## rpsG (30S ribosomal protein S7) in Azotobacter vinelandii [[gene=rpsG]]

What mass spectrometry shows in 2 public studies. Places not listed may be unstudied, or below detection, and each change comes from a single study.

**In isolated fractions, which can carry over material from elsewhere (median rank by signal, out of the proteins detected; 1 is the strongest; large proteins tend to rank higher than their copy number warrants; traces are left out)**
cultured cells, partially purified extract; #26 of 1300 (1 study)
cultured cells, outer membrane; #28 of 430 (1 study)
cultured cells, cytoplasm; #120 of 750 (1 study)